Title: Plasmodium falciparum PF3D7_1330600 (Elongation factor Tu)

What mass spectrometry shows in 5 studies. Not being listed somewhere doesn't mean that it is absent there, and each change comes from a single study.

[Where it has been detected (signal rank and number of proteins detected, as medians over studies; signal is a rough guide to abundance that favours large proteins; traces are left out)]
* asexual blood stage (Plasmodium falciparum with Homo sapiens): rank 1100 of 5900 (1 study)
* stage V gametocytes: rank 700 of 2300 (1 study)
* cultured cells: rank 970 of 3800 (2 studies)
* gametocytes: rank 1000 of 4300 (1 study)
* cultured cells (Plasmodium falciparum with Homo sapiens): rank 1400 of 2500 (1 study)